Title: Tlr4 – Toll-like receptor 4 in Mus musculus

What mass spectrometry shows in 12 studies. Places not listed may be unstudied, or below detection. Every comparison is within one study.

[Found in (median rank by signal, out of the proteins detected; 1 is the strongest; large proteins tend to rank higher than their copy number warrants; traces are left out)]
- bone marrow-derived macrophages: rank 2800 of 7800 (3 studies, 1600 to 4400)
- kidney glomerulus: rank 4900 of 8800 (1 study)
- splenic red pulp macrophages: rank 4200 of 6400 (1 study)
- glomeruli: rank 6500 of 9700 (1 study)

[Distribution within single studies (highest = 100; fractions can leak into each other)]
- fractions of 4T1 cells: motile vesicles 100, blebbisomes 30, small extracellular vesicles 26, large extracellular vesicles 22, down to 2800 g pellet 17

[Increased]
- Compound 27 Elovl1 inhibitor (7 days) vs vehicle — membrane fraction of bone marrow cells from INR leukemic mice co-cultured with bone marrow endothelial cells — 1.5-fold (n=3)
- proximal tubule megalin deletion vs Cre-negative control, before cardiac arrest and CPR — 24 h urine collections from adult LRP2(fl/fl);apoE-Cre mice — quantified only in Megalin-deficient before (n=2)

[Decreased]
- CCDC134 knockout vs control sgRen — Hoxb8-immortalized myeloid progenitors from C57BL/6 mice differentiated into macrophages in culture — 2-fold (n=4)
- LPS (24 h) vs untreated, in wild type cells — immortalized adult-derived mouse microglial (IMG) cells — 1.6-fold (n=3)

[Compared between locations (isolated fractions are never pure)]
- MoVes vs small EVs — extracellular vesicles from mouse 4T1 breast cancer cells — 4.1-fold higher (n=3)
- MoVes vs large EVs — extracellular vesicles from mouse 4T1 breast cancer cells — 3.7-fold higher (n=3)

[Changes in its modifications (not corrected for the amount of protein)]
- S788 and/or T791 phosphorylation (Q9QUK6): ruxolitinib and EPO vs EPO alone, wild-type JAK2 — mouse Ba/F3 pro-B cells expressing JAK2 — quantified only in WT RUX+EPO (n=4)
- S788 and/or T791 phosphorylation (Q9QUK6): Ybx1 shRNA knockdown vs non-targeting shRNA — mouse Ba/F3 pro-B cells expressing JAK2 V617F — quantified only in shNT control (n=4)